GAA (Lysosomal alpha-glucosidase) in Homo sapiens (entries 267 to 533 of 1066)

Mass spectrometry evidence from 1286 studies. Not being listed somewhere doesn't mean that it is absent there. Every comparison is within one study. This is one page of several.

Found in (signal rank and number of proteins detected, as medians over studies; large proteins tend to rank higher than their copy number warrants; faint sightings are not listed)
* kidney cortex: rank 1200 of 4600 (2 studies, 930 to 1500)
* A431 cells: rank 1600 of 7900 (3 studies, 1500 to 2100)
* H441 cells: rank 1600 of 7600 (3 studies, 1100 to 3200)
* NCI-H929 cells: rank 1700 of 8500 (1 study)
* ACH-3P cells: rank 920 of 2600 (1 study)
* bone marrow plasma cells: rank 1300 of 4900 (2 studies, 1200 to 1300)
* THP-1 macrophages (Homo sapiens with Vaccinia virus): rank 1500 of 7200 (1 study)
* skin mast cells: rank 980 of 2900 (1 study)
* cerebrospinal fluid: rank 640 of 1200 (7 studies, 91 to 1100)
* tear fluid and conjunctival cells: rank 600 of 1100 (1 study)
* SKM-1 cells: rank 1400 of 6000 (1 study)
* epidermis of skin equivalent: rank 1100 of 3700 (1 study)
* HMy2.C1R cells: rank 1600 of 7700 (1 study)
* SH-SY5Y cells: rank 1500 of 7100 (15 studies, middle half 1100 to 1700)
* D283 Med cells: rank 1800 of 9600 (1 study)
* dermal lymphatic endothelial cells: rank 1300 of 4600 (1 study)
* OE33 cells: rank 1400 of 5500 (1 study)
* CD34+ hematopoietic stem/progenitor cells: rank 1500 of 7000 (1 study)
* Merkel cell carcinoma xenograft tumor (Homo sapiens with Mus musculus): rank 1900 of 11000 (1 study)
* HCT116 cells: rank 1300 of 5300 (33 studies, middle half 1100 to 1700)
* SU.86.86 cells: rank 1700 of 7900 (1 study)
* lymph node: rank 840 of 2000 (1 study)
* GSC456 glioblastoma stem cells: rank 1600 of 7000 (1 study)
* SNU-423 cells: rank 1500 of 6600 (1 study)
* pleura: rank 1400 of 5500 (1 study)
* WI-38 cells: rank 940 of 2500 (1 study)
* liver spheroids: rank 1100 of 3700 (2 studies, 990 to 1300)
* KM12C cells: rank 1600 of 6800 (1 study)
* Huh7 cells: rank 1600 of 7200 (11 studies, middle half 1300 to 1800)
* VCaP cells: rank 1500 of 6300 (2 studies, 790 to 2200)
* MAST109 cells: rank 1800 of 8700 (1 study)
* A431/CCKBR cells: rank 1100 of 3500 (1 study)
* SK-N-SH cells (Homo sapiens with Japanese encephalitis virus): rank 1100 of 3200 (1 study)
* motor cortex: rank 1100 of 3000 (1 study)
* SW48 cells: rank 1100 of 3400 (1 study)
* femoral artery: rank 1200 of 3600 (1 study)
* pancreatic cancer cells: rank 1500 of 6300 (3 studies, 830 to 2600)
* AMO-1 cells: rank 1400 of 5300 (1 study)
* neural retina: rank 550 of 810 (1 study)
* colon mucosa: rank 1200 of 3700 (4 studies, 1000 to 1500)
* OV231 cells: rank 1700 of 7200 (1 study)
* bronchial epithelial cells (Homo sapiens with Severe acute respiratory syndrome-related coronavirus): rank 1400 of 5400 (1 study)
* glioblastoma tumor: rank 1100 of 3100 (1 study)
* SW620 cells: rank 1600 of 6700 (4 studies, 1400 to 2200)
* bone marrow: rank 1200 of 3800 (2 studies, 830 to 1600)
* visceral adipose tissue: rank 780 of 1600 (1 study)
* brain: rank 1400 of 5100 (3 studies, 1300 to 1600)
* A549 cells (Homo sapiens with Influenza A virus): rank 1700 of 7100 (4 studies, 1200 to 1900)
* meibomian gland carcinoma cells: rank 1200 of 3800 (1 study)
* EA.hy926 cells: rank 1800 of 7900 (2 studies, 1700 to 1800)
* pancreatic stroma: rank 900 of 2000 (1 study)
* neural stem cells: rank 1800 of 8400 (2 studies, 1700 to 1900)
* olfactory neuroepithelial cells: rank 1100 of 2900 (1 study)
* iPSC-derived neuronal cells: rank 1800 of 7600 (1 study)
* mammary gland: rank 620 of 950 (1 study)
* 293T cells: rank 1800 of 7600 (1 study)
* bone marrow stromal stem cells: rank 1200 of 3700 (1 study)
* cortical neurons: rank 940 of 2200 (1 study)
* BT-474 cells: rank 1600 of 5800 (4 studies, 840 to 1700)
* glioblastoma cells: rank 1200 of 3600 (7 studies, 690 to 1900)
* A549 cells: rank 1600 of 6200 (28 studies, middle half 1200 to 1900)
* 293T cells (Homo sapiens with Severe acute respiratory syndrome coronavirus 2): rank 1800 of 7600 (1 study)
* iPS cells: rank 1300 of 3800 (4 studies, 1100 to 2500)
* kidney tubules: rank 1400 of 5000 (1 study)
* left atrium: rank 1500 of 5300 (1 study)
* temporal artery: rank 1300 of 4200 (1 study)
* OCI-AML5 cells: rank 1600 of 5900 (1 study)
* internal thoracic artery endothelial cells: rank 1100 of 3000 (1 study)
* peripheral blood mononuclear cells: rank 1600 of 5900 (5 studies, 1300 to 1900)
* left atrial appendage: rank 970 of 2200 (1 study)
* intestinal epithelial cell monolayers: rank 1500 of 5500 (1 study)
* differentiated SH-SY5Y cells: rank 760 of 1300 (1 study)
* ascending colon: rank 990 of 2300 (1 study)
* intervertebral disc (Homo sapiens with Mycobacterium tuberculosis): rank 780 of 1400 (1 study)
* HCT-15 cells: rank 1600 of 5900 (2 studies, 870 to 2400)
* pericytes (Homo sapiens with Human immunodeficiency virus 1 with Severe acute respiratory syndrome coronavirus 2): rank 1700 of 6500 (1 study)
* MIA PaCa-2 cells: rank 1500 of 5200 (11 studies, middle half 1100 to 1600)
* NBL-S cells: rank 1300 of 3900 (1 study)
* dermal microvascular endothelial cells: rank 1700 of 6500 (1 study)
* myoblasts (Homo sapiens with Zika virus): rank 1200 of 3300 (1 study)
* ABC-1 cells: rank 1200 of 3300 (1 study)
* SNU-387 cells: rank 1700 of 6300 (2 studies, 400 to 3000)
* fibroblastic foci: rank 950 of 2000 (2 studies, 620 to 1300)
* skin-derived mast cells: rank 1400 of 4100 (1 study)
* cardiac fibroblasts: rank 1200 of 3200 (2 studies, 990 to 1400)
* BJ-5ta cells: rank 1700 of 6400 (1 study)
* iPSC-derived cardiac cells: rank 1800 of 6800 (1 study)
* H226 cells: rank 1200 of 3100 (1 study)
* WaGa cells (Homo sapiens with Merkel cell polyomavirus): rank 1400 of 4200 (1 study)
* colon goblet cells: rank 1800 of 6800 (1 study)
* skin: rank 1200 of 2900 (11 studies, middle half 790 to 1600)
* Caco-2 cells: rank 1700 of 6000 (4 studies, 520 to 2500)
* patient-derived glioblastoma cells: rank 1400 of 4100 (1 study)
* alveoli: rank 810 of 1400 (1 study)
* pericytes (Homo sapiens with Severe acute respiratory syndrome coronavirus 2): rank 1700 of 6500 (1 study)
* bone marrow mesenchymal progenitor cells: rank 1300 of 3500 (1 study)
* sperm: rank 1100 of 2600 (9 studies, middle half 710 to 1300)
* endometrial stromal cells: rank 770 of 1300 (1 study)
* THP-1 cells (Homo sapiens with Semliki Forest virus): rank 1500 of 4900 (1 study)
* BT-549 cells: rank 1700 of 5900 (2 studies, 1100 to 2200)
* THP-1 cells (Homo sapiens with Mycobacterium marinum): rank 1200 of 3100 (1 study)
* myoblasts: rank 1100 of 2700 (2 studies, 1100 to 1200)
* nasal mucosa: rank 1400 of 4000 (1 study)
* PNT1A cells: rank 1600 of 5300 (1 study)
* SK-N-SH cells (Homo sapiens with West Nile virus): rank 1200 of 3200 (1 study)
* Mast97 cells: rank 2000 of 8700 (1 study)
* OCI-AML2 cells: rank 1600 of 5200 (2 studies, 770 to 2400)
* tumor pericytes: rank 1600 of 5600 (1 study)
* glioma stem cells: rank 2000 of 8500 (2 studies, 1700 to 2300)
* meningioma: rank 1000 of 2100 (1 study)
* interventricular septum: rank 1600 of 5400 (1 study)
* ML-2 cells: rank 1700 of 5800 (1 study)
* SK-N-BE(2) cells: rank 1800 of 6600 (2 studies, 1600 to 2000)
* CD34+ bone marrow cells: rank 1400 of 4100 (1 study)
* RD cells: rank 2000 of 7700 (2 studies, 1800 to 2100)
* entorhinal cortex: rank 1500 of 4800 (1 study)
* LPS141 cells: rank 1800 of 6600 (1 study)
* PSN1 cells: rank 2100 of 8900 (1 study)
* bronchial epithelial cells (Homo sapiens with Severe acute respiratory syndrome coronavirus 2): rank 1600 of 5400 (1 study)
* A549-hACE2 cells: rank 1800 of 6700 (1 study)
* brain microvascular endothelial cells: rank 1600 of 4900 (5 studies, 1100 to 2300)
* MKL-1 cells (Homo sapiens with Merkel cell polyomavirus): rank 1400 of 3900 (1 study)
* CA1 region of hippocampus: rank 1600 of 5300 (1 study)
* KURAMOCHI cells: rank 1600 of 5100 (1 study)
* induced pluripotent stem cells: rank 1900 of 7300 (18 studies, middle half 1300 to 2600)
* right atrium: rank 1600 of 5200 (2 studies, 1500 to 1800)
* honeycomb cyst airway: rank 1400 of 3500 (1 study)
* trophoblast stem cells: rank 1700 of 5200 (2 studies, 920 to 2400)
* seminal vesicle: rank 980 of 1800 (1 study)
* CaOV3 cells: rank 1600 of 5000 (1 study)
* Huh7 cells (Homo sapiens with Dengue virus): rank 980 of 1800 (1 study)
* U2OS cells: rank 1600 of 4800 (20 studies, middle half 1200 to 2400)
* mesenchymal stem cells: rank 1600 of 4800 (4 studies, 1000 to 3100)
* colorectal cancer organoids: rank 1800 of 6200 (3 studies, 1300 to 2100)
* enteroids: rank 1800 of 6300 (1 study)
* SK-OV-3 cells: rank 1500 of 4400 (4 studies, 1100 to 2400)
* BEAS-2B cells: rank 1600 of 5100 (2 studies, 1400 to 1900)
* jejunal enterocytes: rank 1800 of 6200 (1 study)
* tear fluid: rank 1100 of 2400 (5 studies, 790 to 1500)
* esophagus: rank 1800 of 5800 (3 studies, 1600 to 1900)
* stratum corneum: rank 1400 of 3500 (1 study)
* HBLAK cells: rank 1100 of 2400 (1 study)
* GP2d cells: rank 1800 of 6200 (1 study)
* aortic smooth muscle cells: rank 1700 of 5300 (1 study)
* U1 cells (Homo sapiens with Human immunodeficiency virus 1): rank 1900 of 6400 (1 study)
* Huh7 cells (Homo sapiens with MERS coronavirus): rank 1900 of 6900 (1 study)
* Huh7 cells (Homo sapiens with SARS coronavirus): rank 1900 of 6500 (1 study)
* iPSC-derived myoblasts: rank 1800 of 5700 (1 study)
* mural thrombus: rank 980 of 1700 (1 study)
* myocardium: rank 1300 of 2800 (1 study)
* prostate tumor xenograft: rank 910 of 1500 (1 study)
* substantia nigra: rank 1700 of 5000 (2 studies, 1500 to 1800)
* olfactory mucosa: rank 1400 of 3300 (1 study)
* mobilized peripheral blood CD34+ cells: rank 2200 of 8300 (1 study)
* A549-hACE2 cells (Homo sapiens with Severe acute respiratory syndrome coronavirus 2): rank 2000 of 6700 (1 study)
* neuroepithelial stem cells: rank 1400 of 3200 (1 study)
* outer annulus fibrosus: rank 930 of 1500 (1 study)
* dentate gyrus: rank 1700 of 4900 (1 study)
* oocytes: rank 1100 of 1900 (1 study)
* bronchial epithelial cells: rank 1600 of 4600 (2 studies, 1300 to 1900)
* MV4-11 cells: rank 1900 of 6300 (6 studies, 920 to 2500)
* HFF-1 cells (Homo sapiens with Monkeypox virus): rank 1300 of 3000 (1 study)
* head and neck squamous cell carcinoma tumor: rank 2300 of 9200 (1 study)
* COR-L24 cells: rank 2200 of 8500 (1 study)
* EBC-1 cells: rank 1700 of 5000 (2 studies, 1500 to 1900)
* leukemic stem/progenitor cells: rank 2100 of 7800 (1 study)
* TEX cells: rank 2000 of 6800 (1 study)
* pancreatic stellate cells: rank 1300 of 2800 (2 studies, 880 to 1700)
* Huh1 cells: rank 1900 of 5900 (2 studies, 1100 to 2600)
* neutrophils: rank 1300 of 2900 (5 studies, 1100 to 2100)
* AC16 cells (Homo sapiens with Severe acute respiratory syndrome coronavirus 2): rank 1600 of 4400 (1 study)
* cervical squamous cell carcinoma cells: rank 2000 of 6300 (1 study)
* neurons: rank 1900 of 5800 (1 study)
* infrarenal aorta: rank 1200 of 2300 (1 study)
* foreskin fibroblasts: rank 1300 of 3000 (3 studies, 630 to 3900)
* HFF-1 cells: rank 1700 of 4700 (4 studies, 1200 to 2400)
* neural progenitor cells: rank 1900 of 5700 (5 studies, 880 to 4400)
* KM12SM cells: rank 2000 of 6700 (1 study)
* AML cells: rank 1900 of 6000 (3 studies, 970 to 2800)
* low-grade serous ovarian cancer cells: rank 1500 of 3400 (1 study)
* colon cancer cells: rank 2000 of 6100 (1 study)
* colorectal tumor: rank 1600 of 4000 (5 studies, 1100 to 1800)
* MD55A3 cells: rank 2200 of 7700 (1 study)
* fibroblasts (Homo sapiens with Human betaherpesvirus 5): rank 2100 of 6900 (1 study)
* LNCaP AI cells: rank 2100 of 6700 (1 study)
* iris: rank 1300 of 2800 (1 study)
* SK-N-BE(2) cells (Homo sapiens with Human alphaherpesvirus 3): rank 1900 of 5600 (1 study)
* stem cell-derived cardiomyocyte aggregates: rank 1600 of 4000 (1 study)
* perirhinal cortex: rank 1800 of 4900 (1 study)
* prefrontal cortex: rank 1800 of 5100 (2 studies, 730 to 2900)
* stem cell-derived cerebral organoids: rank 1900 of 5600 (1 study)
* osteoblasts: rank 2200 of 7100 (1 study)
* HBEC3-KT cells: rank 1700 of 4600 (1 study)
* heart: rank 1400 of 2800 (5 studies, 990 to 1700)
* adipocytes: rank 1600 of 3700 (2 studies, 730 to 2400)
* RD cells (Homo sapiens with Enterovirus A71): rank 1300 of 2600 (1 study)
* HMC3 cells: rank 2300 of 8100 (2 studies, 1600 to 3100)
* blood neutrophils: rank 1600 of 3900 (6 studies, 1300 to 1700)
* HEK293 cells: rank 2100 of 6200 (42 studies, middle half 1500 to 2900)
* colon: rank 1700 of 4400 (6 studies, 570 to 2600)
* anus: rank 1300 of 2600 (1 study)
* H1944 cells: rank 1400 of 2700 (1 study)
* Ewing sarcoma xenograft tumors (Homo sapiens with Mus musculus): rank 2000 of 5600 (1 study)
* U937 cells: rank 1900 of 5400 (6 studies, 660 to 2100)
* pancreatic tumor stroma: rank 1200 of 1900 (1 study)
* KGN cells: rank 1700 of 4100 (3 studies, 1500 to 2200)
* A549 cells (Homo sapiens with Human adenovirus C serotype 5): rank 2000 of 5600 (1 study)
* occipital artery: rank 1700 of 4200 (1 study)
* fibroblasts: rank 2200 of 6800 (5 studies, 1700 to 4500)
* Huh7 cells (Homo sapiens with Zika virus): rank 1100 of 1800 (1 study)
* A549 cells (Homo sapiens with Severe acute respiratory syndrome coronavirus 2): rank 1700 of 4100 (4 studies, 1200 to 2300)
* differentiated neural progenitor cells: rank 2000 of 5900 (1 study)
* hippocampus: rank 1700 of 4200 (3 studies, 1400 to 2100)
* NCI-H1975 cells: rank 2000 of 5500 (2 studies, 1400 to 2600)
* ileum: rank 1600 of 3500 (1 study)
* brain organoids (Homo sapiens with Oropouche virus): rank 1900 of 5200 (1 study)
* EOL-1 cells: rank 2100 of 5900 (1 study)
* teratoma: rank 1600 of 3400 (1 study)
* Huh7 cells (Homo sapiens with Poliovirus): rank 1100 of 1800 (1 study)
* 92-1 cells: rank 1500 of 2900 (1 study)
* right atrial appendage: rank 1700 of 3900 (1 study)
* MEL202 R625G-DEG cells: rank 2400 of 7900 (1 study)
* bone marrow leukemic blasts: rank 1300 of 2200 (1 study)
* gastric cancer cell lines: rank 2400 of 7500 (1 study)
* HCCLM3 cells: rank 2100 of 5800 (1 study)
* luminal progenitor cells: rank 2100 of 5800 (1 study)
* CHLA-266 cells: rank 1400 of 2700 (1 study)
* endothelial cells: rank 1800 of 4300 (1 study)
* Expi293F cells: rank 1600 of 3400 (1 study)
* alveolar type 2 epithelial cells: rank 1400 of 2600 (1 study)
* skeletal muscle: rank 1700 of 3700 (6 studies, 1500 to 2300)
* SIG-M5 cells: rank 2100 of 5800 (1 study)
* VL-17A cells: rank 2200 of 6100 (1 study)
* cultured cancer cells: rank 2500 of 8300 (1 study)
* Huh-7 Lunet cells: rank 1500 of 2700 (1 study)
* A549-ACE2 cells (Homo sapiens with Severe acute respiratory syndrome coronavirus 2): rank 2100 of 5700 (3 studies, 1900 to 3200)
* BT40 cells: rank 1900 of 4600 (1 study)
* HEK293T cells: rank 2100 of 5600 (37 studies, middle half 1600 to 2500)
* thoracic aorta: rank 2300 of 6800 (1 study)
* OV81.2 cells: rank 2400 of 7200 (1 study)
* embryonic stem cells: rank 2400 of 7100 (6 studies, 1100 to 4500)
* synovial membrane: rank 2400 of 7000 (1 study)
* Huh7 cells (Homo sapiens with Severe acute respiratory syndrome coronavirus 2): rank 2200 of 5900 (2 studies, 1500 to 2900)
* QBI-293 cells: rank 2400 of 7000 (1 study)
* WM239A cells: rank 2400 of 7200 (1 study)
* SK-N-BE(2)-C cells: rank 2000 of 4700 (1 study)
* CD8+ T cell clones: rank 1500 of 2800 (1 study)
* MO3.13 cells: rank 1600 of 3200 (1 study)
* acute myeloid leukemia cells: rank 1900 of 4300 (1 study)
* SGBS preadipocytes: rank 1500 of 2600 (1 study)
* keratinocytes: rank 1900 of 4200 (3 studies, 630 to 2700)
* skeletal muscle fibers: rank 1500 of 2700 (2 studies, 1100 to 1900)
* double-positive cells: rank 2200 of 5800 (1 study)
* U251 cells: rank 2100 of 5400 (3 studies, 880 to 2600)
* NCI-H1568 cells: rank 2500 of 7200 (1 study)
* NCI-H838 cells: rank 1600 of 3100 (1 study)
* SUM159PT cells: rank 2300 of 6000 (4 studies, 1800 to 2800)
* iPSC-derived astrocytes (Homo sapiens with JC polyomavirus): rank 2500 of 7600 (1 study)
* ECRF24 cells: rank 1700 of 3300 (1 study)
* cancer cell lines: rank 2500 of 6900 (2 studies, 2300 to 2600)
* KM12 cells: rank 2400 of 6700 (1 study)
* low-density neutrophils: rank 1600 of 3100 (1 study)
* RKO cells: rank 2300 of 5900 (7 studies, 1500 to 3600)
* oral squamous cell carcinoma: rank 2000 of 4600 (1 study)
* tonsil: rank 1800 of 3600 (2 studies, 1300 to 2200)
* SW480 cells: rank 2500 of 6900 (7 studies, 850 to 3200)
* DAOY cells: rank 2500 of 7000 (1 study)